VIT_19s0015g00530 (FAS1 domain-containing protein), Vitis vinifera

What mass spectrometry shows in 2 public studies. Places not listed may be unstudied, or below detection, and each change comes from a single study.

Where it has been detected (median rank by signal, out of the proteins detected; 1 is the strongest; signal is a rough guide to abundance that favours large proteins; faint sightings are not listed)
• leaf petiole: no. 820 of 3900 (1 study)
• leaf petiole (Vitis vinifera with Grapevine red blotch virus): no. 1300 of 4000 (1 study)

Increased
• berry mesocarp of Niagara Rosada grapevine | post-veraison vs veraison | 1.9-fold (n=3)

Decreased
• berry mesocarp of Niagara Rosada grapevine | veraison vs pre-veraison | 4.1-fold (n=3)
• berry mesocarp of Niagara Rosada grapevine | post-veraison vs pre-veraison | 2.1-fold (n=3)